## Two-component regulatory system, response regulator protein (BCAM0623), Burkholderia cenocepacia

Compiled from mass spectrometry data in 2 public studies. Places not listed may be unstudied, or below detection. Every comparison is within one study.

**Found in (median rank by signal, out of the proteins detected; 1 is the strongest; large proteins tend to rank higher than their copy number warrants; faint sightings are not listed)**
cultured cells [no. 2400 of 3900 (1 study)]

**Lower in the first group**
pglL deletion vs wild type, in Burkholderia cenocepacia K56-2 whole cells grown in LB: 2× (n=5)
pglL and OGC double deletion vs wild type, in Burkholderia cenocepacia K56-2 whole cells grown in LB: 1.8× (n=5)